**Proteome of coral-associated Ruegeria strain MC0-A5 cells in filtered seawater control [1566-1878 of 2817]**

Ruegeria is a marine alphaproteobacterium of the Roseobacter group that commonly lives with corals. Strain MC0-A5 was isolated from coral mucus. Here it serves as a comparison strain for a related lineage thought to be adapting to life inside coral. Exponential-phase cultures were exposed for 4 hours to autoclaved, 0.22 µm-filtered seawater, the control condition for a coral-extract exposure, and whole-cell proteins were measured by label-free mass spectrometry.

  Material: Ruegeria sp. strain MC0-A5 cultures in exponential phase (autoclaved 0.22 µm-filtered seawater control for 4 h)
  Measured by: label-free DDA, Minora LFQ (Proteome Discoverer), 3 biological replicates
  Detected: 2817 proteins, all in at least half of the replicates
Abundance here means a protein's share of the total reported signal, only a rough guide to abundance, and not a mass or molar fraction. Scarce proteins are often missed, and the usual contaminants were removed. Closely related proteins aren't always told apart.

  A5_01984 – N-acetylgalactosamine-6-phosphate deacetylase | 31 ppm
  B4_03419 – Acetylornithine/succinyldiaminopimelate aminotransferase | 31 ppm
  B4_02242 – Alanine racemase, biosynthetic | 31 ppm
  B4_02543 | 31 ppm
  BG7_03335 – Serine--tRNA ligase | 31 ppm
  A5_02030 – Formate dehydrogenase iron-sulfur subunit | 31 ppm
  BG7_02141 – FtsZ-localized protein A | 31 ppm
  BG7_01292 – Periplasmic alpha-galactoside-binding protein | 31 ppm
  A5_00290 – hypothetical protein | 31 ppm
  A5_02887 – Inositol 2-dehydrogenase/D-chiro-inositol 3-dehydrogenase | 31 ppm
  B4_02483 – Endolytic murein transglycosylase | 31 ppm
  B4_02039 – Guanylate kinase | 31 ppm
  B4_00874 – Isopentenyl-diphosphate delta-isomerase | 31 ppm
  A5_01694 – UDP-N-acetylmuramoylalanine--D-glutamate ligase | 31 ppm
  A5_01999 – Ferredoxin-2 | 31 ppm
  A5_00202 – hypothetical protein | 31 ppm
  B4_01945 – Methanethiol oxidase | 31 ppm
  A5_00854 – Sulfoacetaldehyde acetyltransferase | 31 ppm
  A5_02302 – Methylenetetrahydrofolate--tRNA-(uracil-5-)-methyltransferase TrmFO | 31 ppm
  A5_00185 – Molybdopterin molybdenumtransferase | 31 ppm
  A5_03999 – Glutathione-binding protein GsiB | 31 ppm
  B4_01079 – 23S rRNA (guanosine-2'-O-)-methyltransferase RlmB | 30 ppm
  BG7_02280 – Carbonic anhydrase 1 | 30 ppm
  B4_04500 – Glutamate synthase | 30 ppm
  A5_01956 – hypothetical protein | 30 ppm
  A5_02395 – FeS cluster assembly protein SufD | 30 ppm
  B4_04564 – 4-hydroxy-tetrahydrodipicolinate synthase | 30 ppm
  B4_04503 – FtsZ-localized protein A | 30 ppm
  B4_04028 – hypothetical protein | 30 ppm
  A5_00930 – hypothetical protein | 30 ppm
  A5_02927 – hypothetical protein | 30 ppm
  BG7_01902 – Methylthioacryloyl-CoA hydratase | 30 ppm
  B4_04289 – GDP-L-fucose synthase | 30 ppm
  A5_03567 – hypothetical protein | 29 ppm
  B4_00237 – hypothetical protein | 29 ppm
  BG7_00229 – Phosphoribosylformylglycinamidine synthase subunit PurS | 29 ppm
  B4_01559 – Riboflavin biosynthesis protein RibBA | 29 ppm
  A5_03234 – NAD(P) transhydrogenase subunit alpha | 29 ppm
  A5_01604 – HTH-type transcriptional regulator HdfR | 29 ppm
  A5_00584 – hypothetical protein | 29 ppm
  A5_02635 – Segregation and condensation protein B | 29 ppm
  B4_02451 – Bifunctional PGK/TIM | 29 ppm
  A5_01858 – hypothetical protein | 29 ppm
  BG7_03315 – hypothetical protein | 29 ppm
  A5_02367 – hypothetical protein | 29 ppm
  A5_00768 – Spermidine/putrescine import ATP-binding protein PotA | 29 ppm
  B4_01645 – Ubiquinone hydroxylase UbiL | 29 ppm
  A5_03391 – hypothetical protein | 29 ppm
  A5_04073 – hypothetical protein | 29 ppm
  B4_01419 – Acetyl-/propionyl-coenzyme A carboxylase alpha chain | 29 ppm
  B4_03183 – hypothetical protein | 29 ppm
  B4_02453 – Acetoin:2,6-dichlorophenolindophenol oxidoreductase subunit alpha | 29 ppm
  A5_02062 – Efflux pump membrane transporter BepG | 29 ppm
  A5_01607 – Histidinol-phosphatase | 29 ppm
  A5_02527 – hypothetical protein | 29 ppm
  B4_01123 – D-alanine--D-alanine ligase B | 28 ppm
  A5_02375 – HTH-type transcriptional regulator CdhR | 28 ppm
  A5_01903 – hypothetical protein | 28 ppm
  B4_03846 – Electron transfer flavoprotein-ubiquinone oxidoreductase | 28 ppm
  A5_00518 – Glutamate synthase | 28 ppm
  A5_02162 – hypothetical protein | 28 ppm
  A5_00554 – 3D-(3,5/4)-trihydroxycyclohexane-1,2-dione hydrolase | 28 ppm
  A5_01652 – Lipoprotein-releasing system ATP-binding protein LolD | 28 ppm
  BG7_03633 – hypothetical protein | 28 ppm
  A5_01184 – hypothetical protein | 28 ppm
  A5_00437 – Heat-inducible transcription repressor HrcA | 28 ppm
  B4_00891 – 6-phospho-beta-galactosidase | 28 ppm
  A5_00717 – hypothetical protein | 28 ppm
  B4_03733 – 3-oxoacyl-[acyl-carrier-protein] reductase FabG | 28 ppm
  B4_02431 – 4-hydroxy-3-methylbut-2-en-1-yl diphosphate synthase (flavodoxin) | 28 ppm
  B4_01885 – Phosphopantetheine adenylyltransferase | 28 ppm
  A5_00609 – hypothetical protein | 28 ppm
  BG7_00376 – Inner membrane protein YqiK | 28 ppm
  A5_01224 – hypothetical protein | 28 ppm
  B4_00427 – hypothetical protein | 28 ppm
  A5_01769 – tRNA 2-selenouridine synthase | 28 ppm
  A5_01756 – hypothetical protein | 28 ppm
  BG7_03247 – hypothetical protein | 28 ppm
  A5_02133 – hypothetical protein | 28 ppm
  A5_03497 – hypothetical protein | 27 ppm
  BG7_00228 – Alcohol dehydrogenase | 27 ppm
  B4_01728 – Arginase | 27 ppm
  A5_03491 – hypothetical protein | 27 ppm
  B4_02004 – hypothetical protein | 27 ppm
  A5_04188 – Octopine permease ATP-binding protein P | 27 ppm
  B4_02995 – (2S)-methylsuccinyl-CoA dehydrogenase | 27 ppm
  B4_04889 – Ribonuclease R | 27 ppm
  A5_00143 – Biosynthetic peptidoglycan transglycosylase | 27 ppm
  A5_01870 – Gamma-glutamylputrescine synthetase PuuA | 27 ppm
  A5_03276 – Biofilm growth-associated repressor | 27 ppm
  A5_00823 – Glutathione hydrolase-like YwrD proenzyme | 27 ppm
  BG7_03706 – hypothetical protein | 27 ppm
  BG7_03223 – Glucans biosynthesis protein G | 27 ppm
  A5_02570 – ATP-dependent RNA helicase RhlE | 27 ppm
  B4_02316 – Peptide chain release factor RF1 | 27 ppm
  B4_04878 – Cystathionine beta-lyase MetC | 27 ppm
  A5_00224 – Gamma-glutamylputrescine oxidoreductase | 27 ppm
  A5_00463 – 8-amino-3,8-dideoxy-manno-octulosonate cytidylyltransferase | 27 ppm
  A5_00123 – hypothetical protein | 27 ppm
  BG7_01163 – hypothetical protein | 27 ppm
  A5_00085 – Lipopolysaccharide export system ATP-binding protein LptB | 26 ppm
  A5_01722 – putative dipeptidase PepE | 26 ppm
  BG7_02440 – Ribokinase | 26 ppm
  A5_01921 – Acetolactate synthase isozyme 2 large subunit | 26 ppm
  B4_04346 – Lipoamide acyltransferase component of branched-chain alpha-keto acid dehydrogenase complex | 26 ppm
  B4_02071 – FeS cluster assembly protein SufB | 26 ppm
  B4_00728 – 2-dehydro-3-deoxyphosphooctonate aldolase | 26 ppm
  A5_00337 – hypothetical protein | 26 ppm
  A5_01723 – D-serine dehydratase | 26 ppm
  A5_03647 – hypothetical protein | 26 ppm
  A5_00394 – ATP-dependent protease subunit HslV | 26 ppm
  B4_01865 – Queuine tRNA-ribosyltransferase | 26 ppm
  A5_01549 – 5,10-methylenetetrahydrofolate reductase | 26 ppm
  A5_01877 – Octopine permease ATP-binding protein P | 26 ppm
  A5_03767 – hypothetical protein | 26 ppm
  A5_02756 – hypothetical protein | 26 ppm
  B4_00555 – sn-glycerol-3-phosphate import ATP-binding protein UgpC | 26 ppm
  BG7_02650 – Cytochrome c-552 | 26 ppm
  A5_00908 – O-ureido-L-serine synthase | 26 ppm
  B4_02035 – Protein SphX | 25 ppm
  A5_03989 – putative nicotinate-nucleotide pyrophosphorylase [carboxylating] | 25 ppm
  B4_02516 – hypothetical protein | 25 ppm
  A5_03124 – hypothetical protein | 25 ppm
  A5_00583 – hypothetical protein | 25 ppm
  A5_00741 – hypothetical protein | 25 ppm
  B4_01630 – Glycine--tRNA ligase beta subunit | 25 ppm
  A5_04298 – Phosphate acetyltransferase | 25 ppm
  A5_03508 – Acyl-coenzyme A thioesterase PaaI | 25 ppm
  B4_02361 – putative oxidoreductase | 25 ppm
  A5_01746 – Phosphopentomutase | 25 ppm
  A5_03492 – D-inositol-3-phosphate glycosyltransferase | 25 ppm
  A5_02230 – hypothetical protein | 25 ppm
  B4_02788 – Threonine synthase | 25 ppm
  B4_03871 – Periplasmic dipeptide transport protein | 25 ppm
  A5_00279 – hypothetical protein | 25 ppm
  B4_02511 – Dimethlysulfonioproprionate lyase DddP | 25 ppm
  A5_03568 – hypothetical protein | 25 ppm
  A5_03698 – Molybdopterin-guanine dinucleotide biosynthesis adapter protein | 25 ppm
  A5_02193 – hypothetical protein | 25 ppm
  B4_02197 – Thiamine-phosphate synthase | 25 ppm
  A5_03821 – Periplasmic oligopeptide-binding protein | 25 ppm
  B4_03477 – Inositol 2-dehydrogenase | 25 ppm
  B4_02168 – Citrate synthase | 25 ppm
  A5_01880 – hypothetical protein | 25 ppm
  A5_04203 – HTH-type transcriptional regulator FarR | 25 ppm
  B4_03115 – L-malyl-CoA/beta-methylmalyl-CoA lyase | 25 ppm
  A5_00277 – Cytochrome c-type protein NapC | 25 ppm
  A5_03577 – hypothetical protein | 25 ppm
  A5_01200 – Maleylpyruvate isomerase | 25 ppm
  A5_01234 – hypothetical protein | 24 ppm
  A5_01669 – Phosphoribosyl-ATP pyrophosphatase | 24 ppm
  A5_04331 – Pyruvate dehydrogenase complex repressor | 24 ppm
  B4_02231 – DNA-binding transcriptional regulator NtrC | 24 ppm
  B4_01119 – UDP-N-acetylmuramate--L-alanine ligase | 24 ppm
  B4_04659 – hypothetical protein | 24 ppm
  A5_02454 – hypothetical protein | 24 ppm
  B4_01899 – Phosphoribosylformylglycinamidine synthase subunit PurL | 24 ppm
  A5_03599 – Glyoxylate/hydroxypyruvate reductase A | 24 ppm
  B4_01159 – Membrane protein insertase YidC | 24 ppm
  A5_00970 – hypothetical protein | 24 ppm
  A5_03901 – putative cysteine desulfurase | 24 ppm
  A5_03177 – hypothetical protein | 24 ppm
  A5_03935 – hypothetical protein | 24 ppm
  B4_00972 – Long-chain-fatty-acid--CoA ligase | 24 ppm
  B4_04498 – Glutamate synthase | 24 ppm
  B4_04257 – Transcriptional regulatory protein OmpR | 24 ppm
  B4_02599 – Glucans biosynthesis protein G | 24 ppm
  BG7_00542 – Low-molecular weight cobalt-containing nitrile hydratase subunit alpha | 24 ppm
  B4_00736 – 5,10-methylenetetrahydrofolate reductase | 24 ppm
  BG7_04040 – hypothetical protein | 24 ppm
  A5_01814 – hypothetical protein | 24 ppm
  B4_04720 – hypothetical protein | 24 ppm
  B4_00678 – hypothetical protein | 24 ppm
  A5_02681 – Aspartate aminotransferase | 23 ppm
  B4_01815 – Glycine betaine methyltransferase | 23 ppm
  A5_01765 – hypothetical protein | 23 ppm
  A5_00561 – Fructose import ATP-binding protein FrcA | 23 ppm
  A5_03047 – hypothetical protein | 23 ppm
  A5_02249 – Phosphoribosylformylglycinamidine synthase subunit PurQ | 23 ppm
  A5_03736 – Leucine-responsive regulatory protein | 23 ppm
  B4_01286 – Aspartate/prephenate aminotransferase | 23 ppm
  B4_04306 – Glutathione-binding protein GsiB | 23 ppm
  A5_01885 – Low-molecular weight cobalt-containing nitrile hydratase subunit alpha | 23 ppm
  A5_02926 – L-threonate dehydrogenase | 23 ppm
  A5_02888 – Inosose dehydratase | 23 ppm
  A5_02481 – Ribonuclease D | 23 ppm
  B4_02159 – Anthranilate phosphoribosyltransferase | 23 ppm
  A5_00508 – hypothetical protein | 23 ppm
  A5_03256 – putative metallo-hydrolase | 23 ppm
  B4_03708 – Alanine dehydrogenase | 23 ppm
  B4_02722 – HTH-type transcriptional regulator HdfR | 23 ppm
  A5_03671 – Diaminopimelate decarboxylase | 23 ppm
  B4_00106 – 4-hydroxy-tetrahydrodipicolinate synthase | 23 ppm
  B4_02759 – Phosphogluconate dehydratase | 23 ppm
  B4_03006 – Holo-[acyl-carrier-protein] synthase | 23 ppm
  B4_02926 – D-galactonate dehydratase | 23 ppm
  BG7_02605 – Free methionine-R-sulfoxide reductase | 23 ppm
  B4_01655 – hypothetical protein | 23 ppm
  BG7_03662 – 8-demethyl-8-(2,3-dimethoxy-alpha-L-rhamnosyl)-tetracenomycin-C 4'-O-methyltransferase | 23 ppm
  B4_03474 – Fructose import ATP-binding protein FrcA | 23 ppm
  B4_01485 – hypothetical protein | 23 ppm
  A5_00192 – DNA-binding transcriptional regulator BolA | 22 ppm
  B4_03937 – Branched-chain-amino-acid aminotransferase | 22 ppm
  B4_04419 – Heat-inducible transcription repressor HrcA | 22 ppm
  A5_01793 – Precorrin-3B C(17)-methyltransferase | 22 ppm
  A5_02165 – Molybdenum cofactor insertion chaperone PaoD | 22 ppm
  B4_00428 – DNA polymerase III subunit alpha | 22 ppm
  A5_03384 – Tol-Pal system protein TolQ | 22 ppm
  A5_02843 – Sarcosine oxidase subunit beta | 22 ppm
  A5_02213 – hypothetical protein | 22 ppm
  B4_01624 – putative 2-ketoarginine decarboxylase AruI | 22 ppm
  A5_00586 – hypothetical protein | 22 ppm
  A5_01437 – ATP phosphoribosyltransferase | 22 ppm
  A5_02439 – Ribosomal large subunit pseudouridine synthase E | 22 ppm
  A5_02802 – hypothetical protein | 22 ppm
  B4_03062 – HTH-type transcriptional regulator DmlR | 22 ppm
  A5_00232 – Acetylornithine/succinyldiaminopimelate aminotransferase | 22 ppm
  A5_03942 – dTDP-4-dehydrorhamnose 3,5-epimerase | 22 ppm
  A5_00748 – Phenylserine dehydratase | 22 ppm
  A5_00680 – hypothetical protein | 22 ppm
  A5_02369 – Adaptive-response sensory-kinase SasA | 22 ppm
  BG7_00805 – hypothetical protein | 22 ppm
  B4_04382 – 8-amino-3,8-dideoxy-manno-octulosonate cytidylyltransferase | 22 ppm
  A5_03173 – hypothetical protein | 22 ppm
  A5_02432 – putative ABC transporter ATP-binding protein | 22 ppm
  A5_00708 – Anti-sigma-E factor ChrR | 22 ppm
  B4_00115 – Sulfoacetaldehyde acetyltransferase | 22 ppm
  A5_01432 – hypothetical protein | 22 ppm
  A5_00610 – Nicotinamidase | 21 ppm
  A5_04092 – putative ribonucleotide transport ATP-binding protein mkl | 21 ppm
  A5_02332 – Transcriptional regulatory protein DegU | 21 ppm
  A5_00899 – hypothetical protein | 21 ppm
  A5_03526 – 5-oxoprolinase subunit B | 21 ppm
  A5_02850 – hypothetical protein | 21 ppm
  A5_02548 – hypothetical protein | 21 ppm
  A5_03196 – NADH-quinone oxidoreductase chain 1 | 21 ppm
  A5_02840 – hypothetical protein | 21 ppm
  A5_04237 – Transcriptional regulatory protein OmpR | 21 ppm
  B4_01953 – Isoprenyl transferase | 21 ppm
  B4_01088 – 1-(5-phosphoribosyl)-5-[(5- phosphoribosylamino)methylideneamino] imidazole-4-carboxamide isomerase | 21 ppm
  A5_00706 – hypothetical protein | 21 ppm
  B4_03490 – putative 2,4-dienoyl-CoA reductase | 21 ppm
  B4_03919 – Crotonyl-CoA carboxylase/reductase | 21 ppm
  A5_00824 – Serine-protein kinase RsbW | 21 ppm
  B4_01315 – UDP-4-amino-4-deoxy-L-arabinose--oxoglutarate aminotransferase | 21 ppm
  A5_01854 – hypothetical protein | 21 ppm
  B4_01807 – Homoserine O-acetyltransferase | 21 ppm
  A5_01257 – Peptide deformylase | 21 ppm
  BG7_01539 – sn-glycerol-3-phosphate-binding periplasmic protein UgpB | 21 ppm
  BG7_02620 – putative lipoprotein YiaD | 21 ppm
  A5_01700 – UDP-N-acetylmuramate--L-alanine ligase | 21 ppm
  A5_01548 – 5,10-methylenetetrahydrofolate reductase | 21 ppm
  B4_03707 – Leucine-responsive regulatory protein | 21 ppm
  A5_00363 – Response regulator protein TodT | 21 ppm
  B4_02859 – (R)-benzylsuccinyl-CoA dehydrogenase | 21 ppm
  A5_01942 – Ubiquinone hydroxylase UbiL | 21 ppm
  BG7_01035 – Ornithine carbamoyltransferase, catabolic | 21 ppm
  A5_00949 – 30S ribosomal protein S13 | 21 ppm
  A5_03489 – Formyl-CoA:oxalate CoA-transferase | 21 ppm
  A5_01409 – hypothetical protein | 21 ppm
  B4_02373 – dCTP deaminase, dUMP-forming | 21 ppm
  B4_04506 – Peptide methionine sulfoxide reductase MsrA 3 | 21 ppm
  A5_01812 – Protein-L-isoaspartate O-methyltransferase | 21 ppm
  A5_00260 – Corrinoid adenosyltransferase | 21 ppm
  A5_04250 – hypothetical protein | 21 ppm
  A5_00498 – Tryptophan decarboxylase | 21 ppm
  BG7_00493 – Phosphoglucosamine mutase | 21 ppm
  A5_02790 | 21 ppm
  B4_01731 – Outer membrane protein OprM | 21 ppm
  A5_02089 – Shikimate kinase | 21 ppm
  B4_01842 – Translation initiation factor IF-3 | 20 ppm
  A5_02985 – L-glyceraldehyde 3-phosphate reductase | 20 ppm
  B4_02358 – Tyrosine--tRNA ligase | 20 ppm
  A5_01670 – Imidazole glycerol phosphate synthase subunit HisF | 20 ppm
  B4_01719 – Adenylate kinase | 20 ppm
  A5_01327 – Carboxynorspermidine/carboxyspermidine decarboxylase | 20 ppm
  A5_03468 – 2-haloalkanoic acid dehalogenase | 20 ppm
  A5_01345 – Cis-3-hydroxy-L-proline dehydratase | 20 ppm
  B4_02575 – 2-(hydroxymethyl)glutarate dehydrogenase | 20 ppm
  BG7_03545 – Amidophosphoribosyltransferase | 20 ppm
  BG7_01375 – Peptide deformylase 1 | 20 ppm
  BG7_04305 – Type IV secretion system protein VirB11 | 20 ppm
  A5_00827 – Free methionine-R-sulfoxide reductase | 20 ppm
  A5_03697 – Molybdopterin molybdenumtransferase | 20 ppm
  BG7_00293 – DNA-binding transcriptional activator DecR | 20 ppm
  A5_02469 – Cyclic pyranopterin monophosphate synthase | 20 ppm
  BG7_01429 – hypothetical protein | 20 ppm
  A5_03449 – Cytidylate kinase | 20 ppm
  BG7_02107 – Aromatic-amino-acid aminotransferase | 20 ppm
  A5_03918 – 2-methoxy-6-polyprenyl-1,4-benzoquinol methylase, mitochondrial | 20 ppm
  BG7_00966 – Monocarboxylate 2-oxoacid-binding periplasmic protein | 20 ppm
  B4_00878 – 3,6-anhydro-alpha-L-galactose dehydrogenase | 20 ppm
  B4_00923 – UDP-4-amino-4-deoxy-L-arabinose--oxoglutarate aminotransferase | 20 ppm
  A5_03437 – hypothetical protein | 20 ppm
  B4_01805 – Polyphosphate:NDP phosphotransferase 3 | 20 ppm
  B4_04794 – hypothetical protein | 20 ppm
  B4_01303 – Threonine--tRNA ligase | 20 ppm
  B4_04660 – Glutarate-semialdehyde dehydrogenase | 19 ppm
  B4_01922 – Ribonuclease E | 19 ppm
  B4_02063 – Cysteine desulfurase | 19 ppm
  B4_01827 – Dihydroorotase | 19 ppm
  A5_01635 – Acetyl-/propionyl-coenzyme A carboxylase alpha chain | 19 ppm
  A5_00802 – hypothetical protein | 19 ppm
  A5_00636 – Putative pterin-4-alpha-carbinolamine dehydratase | 19 ppm
  A5_00423 – Dephospho-CoA kinase | 19 ppm
  B4_03028 – Cystathionine beta-lyase PatB | 19 ppm
  B4_01553 – Riboflavin biosynthesis protein RibD | 19 ppm
  A5_01691 – UDP-N-acetylmuramoyl-tripeptide--D-alanyl-D-alanine ligase | 19 ppm
  A5_00110 – hypothetical protein | 19 ppm
  A5_01913 – Ferredoxin-6 | 19 ppm
  A5_02356 – Rhamnolipids biosynthesis 3-oxoacyl-[acyl-carrier-protein] reductase | 19 ppm
  A5_01496 – Thioredoxin reductase | 19 ppm
  A5_02990 – hypothetical protein | 19 ppm